Title: Hexosamine pathway metabolites in Drosophila melanogaster bodies at ZT24 after feeding at an unnatural versus natural time of day

Fruit flies on a 12 h light:12 h dark cycle were given food for six days either only from ZT21 to ZT3, their natural feeding time, or only from ZT9 to ZT15, an unnatural time. Headless bodies were collected at ZT24, the end of the dark phase. Targeted HILIC LC-MS/MS measured intermediates of the hexosamine biosynthetic pathway. In this pathway GFAT converts fructose 6-phosphate and glutamine into glucosamine 6-phosphate, the rate-limiting step towards UDP-N-acetylglucosamine.

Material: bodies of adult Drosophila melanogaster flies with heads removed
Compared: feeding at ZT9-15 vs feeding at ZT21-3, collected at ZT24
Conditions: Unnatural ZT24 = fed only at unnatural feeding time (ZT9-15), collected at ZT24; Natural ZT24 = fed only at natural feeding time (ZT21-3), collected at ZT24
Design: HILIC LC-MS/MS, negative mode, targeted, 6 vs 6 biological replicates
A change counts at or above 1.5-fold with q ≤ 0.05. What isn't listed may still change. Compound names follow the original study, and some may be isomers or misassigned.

Of 7 compounds compared, 2 were higher and none lower in “Unnatural ZT24” than in “Natural ZT24”.

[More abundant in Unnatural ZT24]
Name,Factor,Same direction in,q
Glucose 6-phosphate,1.7×,6/6,0.002
Fructose 6-phosphate,1.6×,6/6,0.001

Glucose 6-phosphate and fructose 6-phosphate, the two hexose phosphates feeding the hexosamine branch, are higher in the unnatural-time group. This holds even though only the natural-time group is within its feeding window at ZT24. Accumulation of fructose 6-phosphate is consistent with reduced flux through GFAT at this time of day, but these measurements alone do not establish enzyme activity.